## GALK1 – Galactokinase in Bos taurus

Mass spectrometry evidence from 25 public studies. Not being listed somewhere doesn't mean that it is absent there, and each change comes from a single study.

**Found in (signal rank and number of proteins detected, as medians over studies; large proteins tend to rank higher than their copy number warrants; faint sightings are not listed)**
kidney: no. 440 of 5200 (1 study)
oocytes: no. 160 of 700 (2 studies, 160 to 170)
embryo: no. 320 of 1700 (1 study)
MDBK cells: no. 560 of 3100 (1 study)
sperm: no. 440 of 1700 (3 studies, 410 to 540)
MDBK cells (Bos taurus with Caprine alphaherpesvirus 1): no. 600 of 3100 (1 study)
myoblasts: no. 880 of 4800 (1 study)
8-12 cell embryo: no. 520 of 1600 (1 study)
liver: no. 420 of 720 (1 study)
blastocyst: no. 780 of 2200 (2 studies, 510 to 1000)
4-6 cell embryo: no. 780 of 1600 (1 study)
cumulus cells: no. 930 of 2100 (1 study)
granulosa cells: no. 1400 of 4100 (1 study)
rumen epithelium: no. 1200 of 3000 (1 study)
arcuate nucleus: no. 1700 of 4300 (1 study)
anterior pituitary: no. 1600 of 3800 (1 study)
peripheral blood lymphocytes: no. 1200 of 1900 (1 study)
submandibular gland: no. 1800 of 3100 (1 study)
testis: no. 2300 of 4400 (1 study)

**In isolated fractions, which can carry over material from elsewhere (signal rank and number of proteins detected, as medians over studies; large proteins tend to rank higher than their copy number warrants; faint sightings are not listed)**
liver, membranes: no. 140 of 1000 (1 study)
fetal bovine serum, small extracellular vesicles: no. 140 of 800 (1 study)
blood serum, filter-retained particles: no. 200 of 1100 (1 study)
seminal plasma, extracellular vesicles: no. 270 of 1800 (1 study)
ovarian cortex, decellularized extracellular matrix: no. 380 of 1900 (1 study)
ovarian medulla, decellularized extracellular matrix: no. 430 of 2200 (1 study)
vitreous humor, extracellular vesicles: no. 290 of 970 (1 study)
oviduct, decellularized extracellular matrix: no. 680 of 2500 (1 study)

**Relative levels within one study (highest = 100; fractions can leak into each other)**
ovarian cortex decellularized extracellular matrix 100, ovarian medulla decellularized extracellular matrix 79, oviduct decellularized extracellular matrix 54, endometrium decellularized extracellular matrix 22

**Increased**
small extracellular vesicles isolated by ultracentrifugation from foetal bovine serum; heat inactivation after EV depletion vs heat inactivation before EV depletion: 2.2× (n=3)

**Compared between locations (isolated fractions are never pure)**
Bos taurus decellularized extracellular matrix; endometrium vs oviduct: 2.5× lower (n=10)